# A0A1D5NXB5 (Zinc finger protein 462), Gallus gallus

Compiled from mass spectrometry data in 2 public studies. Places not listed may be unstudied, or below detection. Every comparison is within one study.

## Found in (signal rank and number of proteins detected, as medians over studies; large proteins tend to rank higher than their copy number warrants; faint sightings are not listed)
- midbrain	rank 1000 of 5800 (1 study)
- chondrogenic micromass culture	rank 2400 of 5900 (1 study)

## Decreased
- day 15 vs day 1 of chondrogenic culture — chondrogenic micromass cultures from chicken embryonic limb bud chondroprogenitor cells — quantified only in Day 1 (n=3)
- day 6 vs day 1 of chondrogenic culture — chondrogenic micromass cultures from chicken embryonic limb bud chondroprogenitor cells — 3× (n=3)